## Small ribosomal subunit protein eS30 (FAU) in Sus scrofa [P62863]

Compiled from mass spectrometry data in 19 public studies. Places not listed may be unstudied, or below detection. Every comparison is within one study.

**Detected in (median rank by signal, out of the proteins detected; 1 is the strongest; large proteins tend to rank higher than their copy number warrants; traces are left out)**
• pancreas [rank 140 of 6500 (2 studies, 100 to 170)]
• pancreatic ductal organoids [rank 260 of 8300 (1 study)]
• distal colon [rank 220 of 3200 (1 study)]
• muscle satellite cells [rank 280 of 2700 (1 study)]
• ileum [rank 330 of 3300 (1 study)]
• duodenum [rank 430 of 3500 (1 study)]
• stomach pylorus [rank 410 of 3000 (1 study)]
• jejunum [rank 460 of 3500 (1 study)]
• proximal colon [rank 560 of 3500 (1 study)]
• skeletal muscle [rank 730 of 2600 (2 studies, 560 to 900)]
• lung [rank 1200 of 6100 (1 study)]
• IPEC-J2 cells (Sus scrofa with Salmonella enterica) [rank 700 of 2100 (1 study)]
• longissimus dorsi muscle [rank 1200 of 5100 (1 study)]
• stomach fundus [rank 880 of 2400 (1 study)]
• heart [rank 880 of 2400 (1 study)]
• left ventricle [rank 1400 of 5000 (1 study)]
• airway leukocytes [rank 1000 of 2400 (1 study)]
• right atrium [rank 1600 of 5200 (1 study)]
• right ventricle [rank 1700 of 5000 (1 study)]
• IPEC-J2 cells [rank 1100 of 2000 (1 study)]
• skeletal muscle (thigh) [rank 1000 of 1700 (1 study)]
• kidney [rank 1500 of 3300 (1 study)]
• liver [rank 1200 of 1900 (1 study)]
• left atrium [rank 2300 of 5200 (1 study)]
• cerebral cortex [rank 2200 of 4600 (1 study)]
• caudate nucleus [rank 2800 of 5100 (1 study)]
• endometrium [rank 3200 of 5100 (1 study)]

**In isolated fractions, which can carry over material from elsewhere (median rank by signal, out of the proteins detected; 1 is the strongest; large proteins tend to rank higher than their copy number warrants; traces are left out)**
• liver, microsomes [rank 66 of 240 (1 study)]

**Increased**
• GHR knockout vs wild type, in adenohypophysis of 6-month-old pigs: 1.9× (n=4)